== Glycine max LOC100778091, RNA helicase ==

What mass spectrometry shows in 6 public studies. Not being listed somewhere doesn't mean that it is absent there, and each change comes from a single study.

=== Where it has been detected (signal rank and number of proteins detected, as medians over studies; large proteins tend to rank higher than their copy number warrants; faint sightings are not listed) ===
radicle | #720 of 3100 (1 study)
alternative protein food | #940 of 4300 (1 study)
seed | #1100 of 3500 (1 study)
root | #1500 of 5500 (1 study)
leaf | #1900 of 7200 (1 study)
tofu | #930 of 1300 (1 study)